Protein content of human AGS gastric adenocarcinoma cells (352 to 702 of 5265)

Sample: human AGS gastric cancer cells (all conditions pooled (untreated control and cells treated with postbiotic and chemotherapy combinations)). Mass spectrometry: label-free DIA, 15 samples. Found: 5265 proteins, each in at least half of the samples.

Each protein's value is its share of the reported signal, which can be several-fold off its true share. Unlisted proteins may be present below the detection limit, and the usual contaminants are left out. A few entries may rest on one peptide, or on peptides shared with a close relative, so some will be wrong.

gene	amount (%)
CTBP1	0.044
ILF3	0.044
IMPDH2	0.044
VCL	0.044
BLVRB	0.044
XRCC6	0.043
NAA30	0.043
VIL1	0.043
MTHFD1	0.043
ENO3	0.043
CEACAM6	0.043
ATP2A2	0.043
RPS26	0.043
CCT5	0.043
LTA4H	0.043
HYOU1	0.043
RAB6A	0.042
ANP32A	0.042
COPA	0.042
RPS23	0.042
HMGA1	0.042
SRSF4	0.042
TCP1	0.042
DDX21	0.042
CLUH	0.042
SRSF2	0.042
SRSF7	0.042
CTSB	0.041
TRIP12	0.041
RPLP1	0.041
DNAJB1	0.041
HNRNPL	0.041
XRCC5	0.041
PRDX5	0.041
SND1	0.041
DNAJA1	0.041
HSPA4	0.041
EDF1	0.04
DDB1	0.04
CAPN2	0.04
SLC25A6	0.039
CAPG	0.039
CAPNS1	0.039
CSTB	0.039
CRABP2	0.039
NASP	0.039
SNRNP70	0.038
CLPX	0.038
HADHA	0.038
RPL21	0.038
RPS28	0.038
CACYBP	0.038
GNB2	0.038
RPS27	0.038
SERPINB6	0.038
IFIT2	0.037
SLC2A3	0.037
PA2G4	0.037
API5	0.037
SYNCRIP	0.037
EIF6	0.037
ANXA11	0.037
ACTR3	0.037
GSN	0.037
SLC25A24	0.036
RBM25	0.036
RSL1D1	0.036
FAM50A	0.036
NAP1L1	0.036
PTBP1	0.036
SPCS1	0.036
DYNC1H1	0.036
SNRNP200	0.036
STMN1	0.036
CBX3	0.036
ANXA4	0.036
PRRC2C	0.036
H2AC21	0.035
RTCB	0.035
TMCO1	0.035
HNRNPA3	0.035
HM13	0.035
GNAI2	0.035
C1GALT1	0.035
CTSA	0.035
DR1	0.035
ECH1	0.035
ESYT1	0.035
VAPA	0.035
COX7A2	0.035
SAR1A	0.035
NAP1L4	0.035
MVP	0.035
TXNDC17	0.035
CYCS	0.034
IDH1	0.034
YWHAH	0.034
CSE1L	0.034
GNAS	0.034
ARHGDIA	0.034
RAB10	0.034
EPRS1	0.034
PSMD8	0.034
EIF5	0.034
OGDH	0.034
UBA2	0.034
LMAN2	0.033
NAXE	0.033
YWHAQ	0.033
TMX1	0.033
GSTM3	0.033
RPS14	0.033
NACA	0.033
PSAT1	0.033
DYNLL1	0.033
OLA1	0.033
PSMA4	0.032
SSR1	0.032
TUBB8	0.032
PTK2	0.032
ARPC3	0.032
ATP5PO	0.032
ERH	0.032
PPL	0.032
PGRMC2	0.031
CDC42	0.031
TMED10	0.031
BOLA2	0.031
PRPF4	0.031
RPS15	0.031
DENND4C	0.031
MAPRE1	0.031
SRM	0.031
DRG1	0.031
CRYZ	0.031
PSMD3	0.031
SEC22B	0.031
DDT	0.031
RUVBL1	0.031
SKP1	0.031
PABPC4	0.031
SRP9	0.031
AHSA1	0.03
PSMC1	0.03
SPTAN1	0.03
MSN	0.03
G6PD	0.03
PPP2R5D	0.03
SCP2	0.03
RNH1	0.03
POR	0.03
LSM3	0.03
STT3A	0.03
COPB2	0.03
FKBP3	0.03
BSG	0.03
UFL1	0.03
TLE2	0.03
KHSRP	0.03
KPNB1	0.03
SRSF6	0.03
CAPRIN1	0.03
DDX17	0.03
CDC37	0.03
KARS1	0.029
STX4	0.029
SLC3A2	0.029
TOMM40	0.029
UGP2	0.029
SFXN1	0.029
RNPS1	0.029
SRRT	0.029
ACADVL	0.029
SH3BGRL3	0.029
ADPRS	0.029
FAU	0.029
ASAH1	0.029
GLUD1	0.029
RCC2	0.029
RPL29	0.029
UBE2M	0.029
ABCB8	0.029
NOMO1	0.029
FKBP4	0.029
SFXN3	0.029
RAPGEF1	0.029
RAB14	0.029
ATP5MG	0.028
HSD17B4	0.028
PRPF19	0.028
SRSF3	0.028
HNRNPUL1	0.028
PRDX4	0.028
PSME3	0.028
KCNQ1DN	0.028
GTF2F2	0.028
NUTF2	0.028
DPYSL2	0.028
POTEF	0.028
LBR	0.028
CNN3	0.027
H3C15	0.027
RPL15	0.027
RBMX	0.027
BZW1	0.027
NOP10	0.027
GRSF1	0.027
C1QTNF12	0.027
ILF2	0.027
DSP	0.027
SERPINB2	0.027
PCMT1	0.027
SERPINB5	0.027
CCT7	0.027
PSMA6	0.027
IMPDH1	0.027
PSMA1	0.027
CAPZA1	0.027
MYOF	0.026
PDHB	0.026
PDLIM5	0.026
ACSL3	0.026
SUPT16H	0.026
HSD17B10	0.026
PCYOX1	0.026
SF3B1	0.026
ARPC2	0.026
NANS	0.026
H3-3A	0.026
TBCA	0.026
PSMC3	0.026
TUT7	0.026
EIF3B	0.026
LAMP2	0.026
PDCD6IP	0.026
PPP1CA	0.026
PDLIM7	0.026
GALNT2	0.026
POLB	0.026
SBDS	0.026
SSBP1	0.026
DDX1	0.026
OAT	0.026
NRAS	0.026
PGM2L1	0.026
ARPC5	0.025
MESD	0.025
HDLBP	0.025
PGRMC1	0.025
ALDH7A1	0.025
ATP5PD	0.025
TM9SF3	0.025
APEH	0.025
PAICS	0.025
ACAT1	0.025
MATR3	0.025
PSMD2	0.025
KHDRBS1	0.025
EIF4G1	0.025
PSMB6	0.025
SF3B3	0.025
EML2	0.025
CORO1B	0.025
SGPL1	0.024
GRN	0.024
IARS1	0.024
CPNE3	0.024
SCARB2	0.024
ATP5F1E/ATP5F1EP2	0.024
U2AF1	0.024
HK1	0.024
RPS17	0.024
ARCN1	0.024
HMGB2	0.024
IL18	0.024
PSMA5	0.024
KIF5B	0.024
ADH5	0.024
ERO1A	0.024
S100A13	0.024
GARS1	0.024
PSMB1	0.024
S100A14	0.024
RARS1	0.024
TMPO	0.024
QARS1	0.023
U2AF2	0.023
FASN	0.023
TAPBP	0.023
WARS1	0.023
CPNE1	0.023
PDHA1	0.023
PEBP1	0.023
COTL1	0.023
EIF1	0.023
PYGB	0.023
UBE2I	0.023
AP1G1	0.023
NOP56	0.023
CAST	0.023
AP2M1	0.023
SUMO3	0.023
ITGB1	0.023
IMMT	0.023
GMDS	0.023
ELAVL1	0.023
UQCRFS1	0.023
ACOT7	0.023
RUVBL2	0.023
EIF2S2	0.023
SAP18	0.023
SARS1	0.023
MAT2A	0.023
EXOSC7	0.023
RCN1	0.023
RPL19	0.023
MGST2	0.022
IPO7	0.022
ATIC	0.022
SNRPF	0.022
SARG	0.022
HECTD1	0.022
MBOAT7	0.022
EPHX1	0.022
EIF3CL/EIF3C	0.022
DCUN1D5	0.022
TLN1	0.022
PSMA3	0.022
PSMD7	0.022
BANF1	0.022
ATP5MJ	0.022
TSPO	0.022
HARS1	0.022
S100A16	0.022
CTNND1	0.022
CD59	0.022
VPS35	0.022
RANGAP1	0.022
GNL3	0.022
MAGOHB	0.022
PTPN1	0.022
SYNGR2	0.022
SNX2	0.022
PSMD14	0.022
EIF4B	0.022
AK1	0.022
PSMD11	0.022
VPS26A	0.022
SPCS3	0.022
ESYT2	0.022
COX6C	0.022